## pgi (Glucose-6-phosphate isomerase) in Zymomonas mobilis

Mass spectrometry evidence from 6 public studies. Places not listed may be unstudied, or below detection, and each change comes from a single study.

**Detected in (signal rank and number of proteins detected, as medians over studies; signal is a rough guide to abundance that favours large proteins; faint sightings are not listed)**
• cultured cells; rank 30 of 1500 (6 studies, 22 to 58)

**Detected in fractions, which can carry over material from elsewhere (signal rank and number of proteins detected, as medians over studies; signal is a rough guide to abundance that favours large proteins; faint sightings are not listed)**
• cultured cells, culture medium; rank 35 of 1200 (1 study)

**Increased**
• cellobiose-adapted growth vs glucose growth — cell pellets of Zymomonas mobilis ZM4 expressing Caulobacter crescentus glycosyl hydrolase GH3 — 1.7-fold (n=3)
• 0.1 M isobutanol vs untreated minimal medium — Zymomonas mobilis ZM4 cultures grown anaerobically — 2-fold (n=4)
• 0.15 M isobutanol vs untreated minimal medium — Zymomonas mobilis ZM4 cultures grown anaerobically — 2.5-fold (n=4)